# ABHD12 (Lysophosphatidylserine lipase ABHD12) in Gallus gallus

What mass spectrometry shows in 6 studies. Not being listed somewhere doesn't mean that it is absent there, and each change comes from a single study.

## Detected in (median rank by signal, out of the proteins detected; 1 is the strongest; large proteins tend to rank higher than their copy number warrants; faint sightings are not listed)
bursa of Fabricius (Gallus gallus with Reticuloendotheliosis virus); rank 2000 of 5600 (1 study)
brain; rank 2300 of 6300 (1 study)
DT40 cells; rank 3200 of 5100 (2 studies, 2500 to 3900)
liver; rank 3300 of 5300 (1 study)

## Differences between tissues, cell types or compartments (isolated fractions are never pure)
migrasomes (collagen) vs cell body [Gallus gallus embryo cells]: 4-fold higher (n=3)